PS 44:2

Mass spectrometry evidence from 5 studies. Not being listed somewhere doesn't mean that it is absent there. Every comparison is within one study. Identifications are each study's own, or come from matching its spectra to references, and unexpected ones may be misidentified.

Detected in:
leaf (Arabidopsis thaliana)	1 study
root (Arabidopsis thaliana)	1 study
BT-549 cells (Homo sapiens)	1 study
epididymal adipose tissue (Mus musculus)	1 study
cerebral cortex (Mus musculus)	1 study
liver (Mus musculus)	1 study
spinal cord (Mus musculus)	1 study

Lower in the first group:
eleostearic acid (25 µM, 8 h) vs vehicle, both with non-targeting siRNA, in human BT-549 breast cancer cells: 2.1-fold (n=3)